# BON2 – Protein BONZAI 2, Arabidopsis thaliana

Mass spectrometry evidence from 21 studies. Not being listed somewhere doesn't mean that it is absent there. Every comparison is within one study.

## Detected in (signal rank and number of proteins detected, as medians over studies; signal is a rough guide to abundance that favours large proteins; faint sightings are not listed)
• root [#1100 of 5700 (6 studies, 600 to 2500)]
• leaf epidermis [#1600 of 3700 (1 study)]
• shoot [#2100 of 6000 (3 studies, 1700 to 2200)]
• whole plant [#2300 of 6500 (3 studies, 1300 to 6000)]
• leaf epidermis (Arabidopsis thaliana with Fusarium graminearum) [#1900 of 3600 (1 study)]
• seedling [#2300 of 5000 (7 studies, 1200 to 3400)]
• cell suspension culture [#2300 of 4800 (1 study)]
• leaf [#2300 of 4300 (1 study)]
• seed [#3800 of 7800 (1 study)]

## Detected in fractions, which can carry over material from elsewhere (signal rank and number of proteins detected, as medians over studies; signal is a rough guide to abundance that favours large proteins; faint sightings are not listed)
• cultured cells, clathrin-coated vesicles [#720 of 3400 (1 study)]

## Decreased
• whole seedlings of Arabidopsis thaliana Col-0 grown 3 days in the dark | 72 h white light vs 0 h (etiolated) | 2.1× (n=3)
• whole seedlings of Arabidopsis thaliana Col-0 grown 3 days in the dark | 96 h white light vs 0 h (etiolated) | 1.9× (n=3)
• Arabidopsis thaliana plants | nitrogen starvation vs control with nitrogen, in atg7 knockout | 1.5× (n=4)

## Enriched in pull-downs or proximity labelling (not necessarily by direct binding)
• streptavidin pull-downs from 7-day-old Arabidopsis thaliana seedlings expressing TurboID-Venus-ROP6 vs streptavidin pull-downs from 7-day-old Arabidopsis thaliana seedlings expressing TurboID-YFP | TurboID-ROP6 pull-down vs TurboID-YFP alone, both IAA-treated | quantified only in ROP6 IAA (n=3)